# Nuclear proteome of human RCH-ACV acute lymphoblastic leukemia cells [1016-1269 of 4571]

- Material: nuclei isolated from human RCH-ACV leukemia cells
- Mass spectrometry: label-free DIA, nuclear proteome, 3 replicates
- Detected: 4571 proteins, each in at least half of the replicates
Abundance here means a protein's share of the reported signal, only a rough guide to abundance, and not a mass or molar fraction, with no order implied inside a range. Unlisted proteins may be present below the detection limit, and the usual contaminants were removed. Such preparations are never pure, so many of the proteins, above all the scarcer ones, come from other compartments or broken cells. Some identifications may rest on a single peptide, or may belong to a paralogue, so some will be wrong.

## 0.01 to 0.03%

| Gene | Protein | Known location |
| --- | --- | --- |
| ABCD3 | ATP-binding cassette sub-family D member 3 | peroxisome |
| ACOT13 | Acyl-coenzyme A thioesterase 13 | cytoplasm and cytosol |
| ADARB1 | Double-stranded RNA-specific editase 1 | nucleus and nucleolus |
| AGFG1 | Arf-GAP domain and FG repeat-containing protein 1 | nucleus and cytoplasmic vesicle |
| AKAP8 | A-kinase anchor protein 8 | nucleus and nucleolus |
| ANAPC2 | Anaphase-promoting complex subunit 2 |  |
| ANAPC7 | Anaphase-promoting complex subunit 7 | cytoplasm and cytoskeleton |
| AP2A2 | AP-2 complex subunit alpha-2 | cell membrane and membrane |
| APOO | MICOS complex subunit MIC26 | mitochondrion and secreted |
| APOOL | MICOS complex subunit MIC27 | mitochondrion |
| ARHGAP17 | Rho GTPase-activating protein 17 | membrane and cytoplasm |
| ARID2 | AT-rich interactive domain-containing protein 2 | nucleus |
| ARPC1A | Actin-related protein 2/3 complex subunit 1A | cytoplasm and cytoskeleton |
| ARPC3 | Actin-related protein 2/3 complex subunit 3 | cytoplasm and cytoskeleton |
| ARPC5L | Actin-related protein 2/3 complex subunit 5-like protein | cytoplasm and cytoskeleton |
| ATAD1 | Outer mitochondrial transmembrane helix translocase | mitochondrion and peroxisome |
| ATP13A1 | Endoplasmic reticulum transmembrane helix translocase | endoplasmic reticulum |
| ATP2A2 | Sarcoplasmic/endoplasmic reticulum calcium ATPase 2 | endoplasmic reticulum and sarcoplasmic reticulum membrane |
| BANF1 | Barrier-to-autointegration factor | nucleus and chromosome |
| BCAP31 | B-cell receptor-associated protein 31 | endoplasmic reticulum |
| BLK | Tyrosine-protein kinase Blk | cell membrane |
| BUD13 | BUD13 homolog | nucleus |
| BUD23 | 18S rRNA (guanine-N(7))-methyltransferase | nucleus and nucleoplasm |
| C1orf167 | Uncharacterized protein C1orf167 |  |
| C1orf174 | UPF0688 protein C1orf174 | nucleus |
| CALR | Calreticulin | endoplasmic reticulum and cytoplasm |
| CANX | Calnexin | endoplasmic reticulum and mitochondrion |
| CCDC12 | Coiled-coil domain-containing protein 12 |  |
| CCDC124 | Coiled-coil domain-containing protein 124 | cytoplasm and cytoskeleton |
| CCNA2 | Cyclin-A2 | nucleus and cytoplasm |
| CDC16 | Cell division cycle protein 16 homolog | cytoplasm and cytoskeleton |
| CDK9 | Cyclin-dependent kinase 9 | nucleus and cytoplasm |
| CELF1 | CUGBP Elav-like family member 1 | nucleus and cytoplasm |
| CENATAC | Centrosomal AT-AC splicing factor | cytoplasm and cytoskeleton |
| CHD1L | Chromodomain-helicase-DNA-binding protein 1-like | nucleus and chromosome |
| CHD7 | Chromodomain-helicase-DNA-binding protein 7 | nucleus and nucleolus |
| CISD1 | CDGSH iron-sulfur domain-containing protein 1 | mitochondrion |
| CIT | Citron Rho-interacting kinase | cytoplasm |
| CKS2 | Cyclin-dependent kinases regulatory subunit 2 |  |
| CLTB | Clathrin light chain B | cytoplasmic vesicle membrane and membrane |
| CNOT10 | CCR4-NOT transcription complex subunit 10 | cytoplasm and nucleus |
| CNOT2 | CCR4-NOT transcription complex subunit 2 | cytoplasm and nucleus |
| CORO1C | Coronin-1C | cell membrane and cell projection |
| CS | Citrate synthase, mitochondrial | mitochondrion |
| CSTF2T | Cleavage stimulation factor subunit 2 tau variant | nucleus |
| CTDSPL2 | CTD small phosphatase-like protein 2 |  |
| CTR9 | RNA polymerase-associated protein CTR9 homolog | nucleus |
| CUL1 | Cullin-1 |  |
| CWC22 | Pre-mRNA-splicing factor CWC22 homolog | nucleus |
| CWF19L2 | CWF19-like protein 2 |  |
| DCAF7 | DDB1- and CUL4-associated factor 7 | cytoplasm and nucleus |
| DDB2 | DNA damage-binding protein 2 | nucleus and chromosome |
| DDRGK1 | DDRGK domain-containing protein 1 | endoplasmic reticulum |
| DDX41 | Probable ATP-dependent RNA helicase DDX41 | nucleus and cytoplasm |
| DDX49 | Probable ATP-dependent RNA helicase DDX49 | nucleus and nucleolus |
| DENR | Density-regulated protein | cytoplasm |
| DLGAP5 | Disks large-associated protein 5 | nucleus and cytoplasm |
| DNAJA2 | DnaJ homolog subfamily A member 2 | membrane |
| DNAJB1 | DnaJ homolog subfamily B member 1 | cytoplasm and nucleus |
| DNAJC17 | DnaJ homolog subfamily C member 17 | cytoplasm and nucleus |
| DNAJC2 | DnaJ homolog subfamily C member 2 | nucleus and cytoplasm |
| DNM1 | Dynamin-1 | cell membrane and membrane |
| DPY19L1 | Protein C-mannosyl-transferase DPY19L1 | endoplasmic reticulum |
| DYNLRB1 | Dynein light chain roadblock-type 1 | cytoplasm and cytoskeleton |
| ECI2 | Enoyl-CoA delta isomerase 2 | mitochondrion and peroxisome |
| EED | Polycomb protein EED | nucleus and chromosome |
| EEFSEC | Selenocysteine-specific elongation factor | cytoplasm and nucleus |
| EHMT2 | Histone-lysine N-methyltransferase EHMT2 | nucleus and chromosome |
| EIF2AK2 | Interferon-induced, double-stranded RNA-activated protein kinase | cytoplasm and nucleus |
| EIF3C | Eukaryotic translation initiation factor 3 subunit C | cytoplasm |
| EIF4E | Eukaryotic translation initiation factor 4E | cytoplasm and p-body |
| ELOVL5 | Very long chain fatty acid elongase 5 | endoplasmic reticulum and cell projection |
| EMC7 | Endoplasmic reticulum membrane protein complex subunit 7 | endoplasmic reticulum |
| EPRS1 | Bifunctional glutamate/proline--tRNA ligase | cytoplasm and cytosol |
| EPS15L1 | Epidermal growth factor receptor substrate 15-like 1 | cell membrane and nucleus |
| ERGIC1 | Endoplasmic reticulum-Golgi intermediate compartment protein 1 | endoplasmic reticulum and Golgi |
| ESYT1 | Extended synaptotagmin-1 | endoplasmic reticulum and cell membrane |
| EXOSC2 | Exosome complex component RRP4 | cytoplasm and nucleus |
| FKBP8 | Peptidyl-prolyl cis-trans isomerase FKBP8 | mitochondrion |
| FRG1 | Protein FRG1 | nucleus and cajal body |
| FSD1L | FSD1-like protein |  |
| GLG1 | Golgi apparatus protein 1 | Golgi and cytoplasm |
| GOLIM4 | Golgi integral membrane protein 4 | Golgi and endosome membrane |
| GORASP2 | Golgi reassembly-stacking protein 2 | Golgi and endoplasmic reticulum |
| GPX7 | Glutathione peroxidase 7 | secreted |
| GTF3C2 | General transcription factor 3C polypeptide 2 | nucleus |
| GTPBP1 | GTP-binding protein 1 | cytoplasm |
| HCLS1 | Hematopoietic lineage cell-specific protein | membrane and cytoplasm |
| HDGF | Hepatoma-derived growth factor | nucleus and cytoplasm |
| HEATR1 | HEAT repeat-containing protein 1 | nucleus and nucleolus |
| HP1BP3 | Heterochromatin protein 1-binding protein 3 | nucleus and chromosome |
| HS2ST1 | Heparan sulfate 2-O-sulfotransferase 1 | Golgi |
| HSD17B12 | Very-long-chain 3-oxoacyl-CoA reductase | endoplasmic reticulum |
| IGF2R | Cation-independent mannose-6-phosphate receptor | Golgi and endosome membrane |
| IGLL1 | Immunoglobulin lambda-like polypeptide 1 | endoplasmic reticulum and secreted |
| IMMP1L | Mitochondrial inner membrane protease subunit 1 | mitochondrion |
| INPP5D | Phosphatidylinositol 3,4,5-trisphosphate 5-phosphatase 1 | cytoplasm and cell membrane |
| INTS3 | Integrator complex subunit 3 | nucleus and cytoplasm |
| INTS5 | Integrator complex subunit 5 | nucleus and cytoplasm |
| IQGAP2 | Ras GTPase-activating-like protein IQGAP2 |  |
| JPT2 | Jupiter microtubule associated homolog 2 | cytoplasm and nucleus |
| KANSL3 | KAT8 regulatory NSL complex subunit 3 | nucleus and mitochondrion |
| KIAA1143 | Uncharacterized protein KIAA1143 |  |
| KPNA6 | Importin subunit alpha-7 |  |
| LIG1 | DNA ligase 1 | nucleus |
| LMTK3 | Serine/threonine-protein kinase LMTK3 | membrane and cell projection |
| MACROH2A2 | Core histone macro-H2A.2 | nucleus and chromosome |
| MAD1L1 | Mitotic spindle assembly checkpoint protein MAD1 | nucleus and chromosome |
| MAD2L2 | Mitotic spindle assembly checkpoint protein MAD2B | nucleus and cytoplasm |
| MAP4K4 | Mitogen-activated protein kinase kinase kinase kinase 4 | cytoplasm |
| MBD2 | Methyl-CpG-binding domain protein 2 | nucleus and chromosome |
| MBNL1 | Muscleblind-like protein 1 | nucleus and cytoplasm |
| MBOAT7 | Membrane-bound acylglycerophosphatidylinositol O-acyltransferase MBOAT7 | endoplasmic reticulum |
| MEAF6 | Chromatin modification-related protein MEAF6 | nucleus and nucleolus |
| MED15 | Mediator of RNA polymerase II transcription subunit 15 | cytoplasm and nucleus |
| METAP1 | Methionine aminopeptidase 1 | cytoplasm |
| MEX3A | RNA-binding protein MEX3A | cytoplasm and nucleus |
| MGA | MAX gene-associated protein | nucleus |
| MICOS13 | MICOS complex subunit MIC13 | mitochondrion |
| MPP1 | 55 kDa erythrocyte membrane protein | cell membrane and cell projection |
| MRFAP1 | MORF4 family-associated protein 1 | nucleus and cytoplasm |
| MRPL11 | Large ribosomal subunit protein uL11m | mitochondrion |
| MRPL22 | Large ribosomal subunit protein uL22m | mitochondrion |
| MRPL54 | Large ribosomal subunit protein mL54 | mitochondrion |
| MRPL9 | Large ribosomal subunit protein bL9m | mitochondrion |
| MTCL1 | Microtubule cross-linking factor 1 | lateral cell membrane and apical cell membrane |
| MTHFD1L | Monofunctional C1-tetrahydrofolate synthase, mitochondrial | mitochondrion |
| MUL1 | Mitochondrial ubiquitin ligase activator of NFKB 1 | mitochondrion and peroxisome |
| MYBBP1A | Myb-binding protein 1A | cytoplasm and nucleus |
| MYO18A |  |  |
| NCAPD3 | Condensin-2 complex subunit D3 | nucleus |
| NCBP3 | Nuclear cap-binding protein subunit 3 | nucleus and cytoplasm |
| NCOR2 | Nuclear receptor corepressor 2 | nucleus |
| NDUFAF2 | NADH dehydrogenase [ubiquinone] 1 alpha subcomplex assembly factor 2 | mitochondrion |
| NDUFB6 | NADH dehydrogenase [ubiquinone] 1 beta subcomplex subunit 6 | mitochondrion |
| NDUFB7 | NADH dehydrogenase [ubiquinone] 1 beta subcomplex subunit 7 | mitochondrion |
| NDUFC2 | NADH dehydrogenase [ubiquinone] 1 subunit C2 | mitochondrion |
| NDUFS6 | NADH dehydrogenase [ubiquinone] iron-sulfur protein 6, mitochondrial | mitochondrion |
| NME1 | Nucleoside diphosphate kinase A | cytoplasm and nucleus |
| NSL1 | Kinetochore-associated protein NSL1 homolog | nucleus and chromosome |
| NUP35 | Nucleoporin NUP35 | nucleus and nuclear pore complex |
| NUSAP1 | Nucleolar and spindle-associated protein 1 | cytoplasm and nucleus |
| OXA1L | Mitochondrial inner membrane protein OXA1L | mitochondrion |
| PARN | Poly(A)-specific ribonuclease PARN | nucleus and cytoplasm |
| PAWR | PRKC apoptosis WT1 regulator protein | cytoplasm and nucleus |
| PBX2 | Pre-B-cell leukemia transcription factor 2 | nucleus |
| PDCD6 | Programmed cell death protein 6 | endoplasmic reticulum and cytoplasmic vesicle |
| PDHB | Pyruvate dehydrogenase E1 component subunit beta, mitochondrial | mitochondrion |
| PDIA5 | Protein disulfide-isomerase A5 | endoplasmic reticulum |
| PEBP1 | Phosphatidylethanolamine-binding protein 1 | cytoplasm |
| PHF23 | PHD finger protein 23 | nucleus and cytoplasm |
| PHF8 | Histone lysine demethylase PHF8 | nucleus and nucleolus |
| PIK3CD | Phosphatidylinositol 4,5-bisphosphate 3-kinase catalytic subunit delta isoform | cytoplasm |
| PIN1 | Peptidyl-prolyl cis-trans isomerase NIMA-interacting 1 | nucleus and cytoplasm |
| POLB | DNA polymerase beta | nucleus and cytoplasm |
| POLR1C | DNA-directed RNA polymerases I and III subunit RPAC1 | nucleus and nucleolus |
| POLR1F | DNA-directed RNA polymerase I subunit RPA43 | nucleus and nucleolus |
| POLR2B | DNA-directed RNA polymerase II subunit RPB2 | nucleus |
| PPIL2 | RING-type E3 ubiquitin-protein ligase PPIL2 | nucleus |
| PPIL3 | Peptidyl-prolyl cis-trans isomerase-like 3 |  |
| PPWD1 | Peptidylprolyl isomerase domain and WD repeat-containing protein 1 | nucleus |
| PRPF38A | Pre-mRNA-splicing factor 38A | nucleus |
| PSMB5 | Proteasome subunit beta type-5 | cytoplasm and nucleus |
| PSMD14 | 26S proteasome non-ATPase regulatory subunit 14 |  |
| PTMA | Prothymosin alpha | nucleus |
| PUM2 | Pumilio homolog 2 | cytoplasm and cytoplasmic granule |
| RAB10 | Ras-related protein Rab-10 | cytoplasmic vesicle membrane and Golgi |
| RAB14 | Ras-related protein Rab-14 | recycling endosome and early endosome membrane |
| RAB7A | Ras-related protein Rab-7a | cytoplasmic vesicle and phagosome membrane |
| RAD18 | E3 ubiquitin-protein ligase RAD18 | nucleus and cytoplasm |
| RARS1 | Arginine--tRNA ligase, cytoplasmic | cytoplasm and cytosol |
| RBM27 | RNA-binding protein 27 | cytoplasm and nucleus |
| RFX5 | DNA-binding protein RFX5 | nucleus |
| RHOA | Transforming protein RhoA | cell membrane and cytoplasm |
| RIF1 | Telomere-associated protein RIF1 | nucleus and chromosome |
| RIOX2 | Ribosomal oxygenase 2 | nucleus and nucleolus |
| RMDN3 | Regulator of microtubule dynamics protein 3 | mitochondrion and cytoplasm |
| RNASEH2B | Ribonuclease H2 subunit B | nucleus |
| RNF170 | E3 ubiquitin-protein ligase RNF170 | endoplasmic reticulum |
| RNF2 | E3 ubiquitin-protein ligase RING2 | nucleus and cytoplasm |
| RPL30 | Large ribosomal subunit protein eL30 | cytoplasm |
| RPL6 | Large ribosomal subunit protein eL6 | cytoplasm and cytosol |
| RPRD2 | Regulation of nuclear pre-mRNA domain-containing protein 2 |  |
| RPS18 | Small ribosomal subunit protein uS13 | cytoplasm |
| RPS19 | Small ribosomal subunit protein eS19 | cytoplasm and nucleus |
| RPS21 | Small ribosomal subunit protein eS21 | cytoplasm and cytosol |
| RRP9 | U3 small nucleolar RNA-interacting protein 2 | nucleus and nucleolus |
| RSRC1 | Serine/Arginine-related protein 53 | nucleus and cytoplasm |
| S100A13 | Protein S100-A13 | cytoplasm and secreted |
| S100A4 | Protein S100-A4 | secreted and nucleus |
| SCAF8 | SR-related and CTD-associated factor 8 | nucleus |
| SCYL2 | SCY1-like protein 2 | cytoplasmic vesicle and clathrin-coated vesicle |
| SEC63 | Translocation protein SEC63 homolog | endoplasmic reticulum |
| SHMT2 | Serine hydroxymethyltransferase, mitochondrial | mitochondrion and cytoplasm |
| SHOC2 | Leucine-rich repeat protein SHOC-2 | cytoplasm and nucleus |
| SIPA1 | Signal-induced proliferation-associated protein 1 | nucleus and cytoplasm |
| SLAIN2 | SLAIN motif-containing protein 2 | cytoplasm and cytoskeleton |
| SLC25A12 | Electrogenic aspartate/glutamate antiporter SLC25A12, mitochondrial | mitochondrion |
| SLC25A13 | Electrogenic aspartate/glutamate antiporter SLC25A13, mitochondrial | mitochondrion |
| SLC25A24 | Mitochondrial adenyl nucleotide antiporter SLC25A24 | mitochondrion |
| SLFN11 | Schlafen family member 11 | nucleus and chromosome |
| SMAD4 | Mothers against decapentaplegic homolog 4 | cytoplasm and nucleus |
| SMAP1 | Stromal membrane-associated protein 1 | cell membrane |
| SMC5 | Structural maintenance of chromosomes protein 5 | nucleus and chromosome |
| SMC6 | Structural maintenance of chromosomes protein 6 | nucleus and chromosome |
| SMDT1 | Essential MCU regulator, mitochondrial | mitochondrion |
| SNIP1 | Smad nuclear-interacting protein 1 | nucleus |
| SON | Protein SON | nucleus |
| SP3 | Transcription factor Sp3 | nucleus and pml body |
| SPCS3 | Signal peptidase complex subunit 3 | endoplasmic reticulum |
| SPEN | Msx2-interacting protein | nucleus |
| SRP54 | Signal recognition particle subunit SRP54 | nucleus and cytoplasm |
| SRPK1 | SRSF protein kinase 1 | cytoplasm and nucleus |
| SRPRA | Signal recognition particle receptor subunit alpha | endoplasmic reticulum |
| STAU1 | Double-stranded RNA-binding protein Staufen homolog 1 | cytoplasm and rough endoplasmic reticulum |
| STAU2 | Double-stranded RNA-binding protein Staufen homolog 2 | cytoplasm and nucleus |
| SUPT6H | Transcription elongation factor SPT6 | nucleus |
| SUZ12 | Polycomb protein SUZ12 | nucleus |
| SYF2 | Pre-mRNA-splicing factor SYF2 | nucleus |
| SYNE2 | Nesprin-2 | nucleus and sarcoplasmic reticulum membrane |
| TAF4 | Transcription initiation factor TFIID subunit 4 | nucleus |
| TAGLN2 | Transgelin-2 |  |
| TCF4 | Transcription factor 4 | nucleus |
| THOC1 | THO complex subunit 1 | nucleus and nucleoplasm |
| THOC3 | THO complex subunit 3 | nucleus |
| THYN1 | Thymocyte nuclear protein 1 | nucleus |
| TKT | Transketolase |  |
| TMA16 | Translation machinery-associated protein 16 | nucleus |
| TMED2 | Transmembrane emp24 domain-containing protein 2 | cytoplasmic vesicle membrane and cytoplasmic vesicle |
| TMEM11 | Transmembrane protein 11, mitochondrial | mitochondrion |
| TMEM126B | Complex I assembly factor TMEM126B, mitochondrial | mitochondrion |
| TNPO1 | Transportin-1 | cytoplasm and nucleus |
| TRABD | TraB domain-containing protein |  |
| TRIM24 | Transcription intermediary factor 1-alpha | nucleus and cytoplasm |
| TRIM72 | Tripartite motif-containing protein 72 | cell membrane and sarcolemma |
| TRMT112 | Multifunctional methyltransferase subunit TRM112-like protein | nucleus and nucleoplasm |
| TUFM | Elongation factor Tu, mitochondrial | mitochondrion |
| UBTF | Nucleolar transcription factor 1 | nucleus and nucleolus |
| UBXN4 | UBX domain-containing protein 4 | endoplasmic reticulum and nucleus |
| UFL1 | E3 UFM1-protein ligase 1 | endoplasmic reticulum and cytoplasm |
| USP10 | Ubiquitin carboxyl-terminal hydrolase 10 | cytoplasm and nucleus |
| VAPB | Vesicle-associated membrane protein-associated protein B/C | endoplasmic reticulum |
| VASP | Vasodilator-stimulated phosphoprotein | cytoplasm and cytoskeleton |
| VPS26B | Vacuolar protein sorting-associated protein 26B | cytoplasm and membrane |
| YARS2 | Tyrosine--tRNA ligase, mitochondrial | mitochondrion |
| ZC3HC1 | Zinc finger C3HC-type protein 1 | nucleus |
| ZMAT2 | Zinc finger matrin-type protein 2 | nucleus |
| ZMYND8 | MYND-type zinc finger-containing chromatin reader ZMYND8 | nucleus and chromosome |
| ZNF217 | Zinc finger protein 217 | nucleus |
| ZNF346 | Zinc finger protein 346 | nucleus and nucleolus |
| ZNF580 | Zinc finger protein 580 | nucleus |
| ZNF593 | Zinc finger protein 593 | nucleus and nucleolus |

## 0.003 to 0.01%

| Gene name | Name |
| --- | --- |
| AHNAK | Neuroblast differentiation-associated protein AHNAK |
| EIF4G3 | Eukaryotic translation initiation factor 4 gamma 3 |